Oryctolagus cuniculus C6, Complement component C6

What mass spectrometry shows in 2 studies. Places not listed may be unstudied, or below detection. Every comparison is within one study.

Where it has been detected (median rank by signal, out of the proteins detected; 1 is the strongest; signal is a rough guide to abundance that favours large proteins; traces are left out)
* heart left ventricle [rank 1100 of 4300 (1 study)]

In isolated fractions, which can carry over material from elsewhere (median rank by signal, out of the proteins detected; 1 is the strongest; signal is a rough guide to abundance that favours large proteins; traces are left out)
* blood serum, depleted of abundant proteins [rank 72 of 310 (1 study)]
* blood serum, depleted of abundant proteins (Oryctolagus cuniculus with Schistosoma japonicum) [rank 85 of 280 (1 study)]